## Sus scrofa NP_001230356.1 – T-complex protein 1 subunit alpha

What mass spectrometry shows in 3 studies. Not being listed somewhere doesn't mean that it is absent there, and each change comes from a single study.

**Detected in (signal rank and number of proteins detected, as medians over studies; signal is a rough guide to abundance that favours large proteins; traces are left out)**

- muscle satellite cells [#110 of 2700 (1 study)]
- skeletal muscle (upper arm) [#330 of 1600 (1 study)]
- skeletal muscle [#360 of 1800 (2 studies, 290 to 420)]
- skeletal muscle (thigh) [#370 of 1700 (1 study)]
- heart [#430 of 1300 (2 studies, 310 to 560)]
- biceps femoris muscle [#370 of 910 (1 study)]
- triceps brachii muscle [#390 of 950 (1 study)]

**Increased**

- DMD exon 52 deletion vs wild type, 4 months old [skeletal muscle of domestic pigs]: 2× (n=4)